Title: FA 7:0;O

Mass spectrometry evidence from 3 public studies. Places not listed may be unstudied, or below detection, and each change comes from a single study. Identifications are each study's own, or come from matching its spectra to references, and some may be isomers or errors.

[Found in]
larva (Danio rerio) [1 study]
blood plasma (Homo sapiens) [1 study]
HOG cells (Homo sapiens) [1 study]